Title: PDIA6 (Protein disulfide-isomerase A6), Gallus gallus

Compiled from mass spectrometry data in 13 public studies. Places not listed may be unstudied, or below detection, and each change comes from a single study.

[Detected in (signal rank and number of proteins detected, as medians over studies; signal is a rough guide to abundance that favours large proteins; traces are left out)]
- DT40 cells	#93 of 5100 (2 studies, 46 to 140)
- midbrain	#130 of 5800 (1 study)
- chondrogenic micromass culture	#200 of 5900 (1 study)
- brain	#240 of 6300 (1 study)
- liver	#180 of 3300 (2 studies, 150 to 200)
- embryonic fibroblasts	#160 of 2300 (1 study)
- bursa of Fabricius (Gallus gallus with Reticuloendotheliosis virus)	#340 of 5600 (1 study)
- skeletal muscle	#160 of 1000 (1 study)
- breast muscle	#270 of 840 (2 studies, 140 to 390)

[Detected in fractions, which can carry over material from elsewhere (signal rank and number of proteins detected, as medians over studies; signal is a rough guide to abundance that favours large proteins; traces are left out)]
- pectoralis major muscle, sarcoplasmic reticulum	#91 of 1700 (1 study)
- DT40 cells, chromatin	#650 of 4200 (1 study)

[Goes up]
- day 15 vs day 1 of chondrogenic culture [chondrogenic micromass cultures from chicken embryonic limb bud chondroprogenitor cells]: 2.7x (n=3)
- day 6 vs day 1 of chondrogenic culture [chondrogenic micromass cultures from chicken embryonic limb bud chondroprogenitor cells]: 1.9x (n=3)

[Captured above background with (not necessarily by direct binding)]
- anti-GFP pull-down of PCM1-GFP vs IgG control pull-down, in STIL knockout cells [pull-downs of centriolar satellites from sucrose gradient fractions of chicken STIL knockout DT40 cells expressing PCM1-GFP]: 6.6x (n=4)

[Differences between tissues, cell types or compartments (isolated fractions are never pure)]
- migrasomes (collagen) vs cell body [Gallus gallus embryo cells]: 2.7x higher (n=3)
- migrasomes (trypsin) vs cell body [Gallus gallus embryo cells]: 3.1x higher (n=2)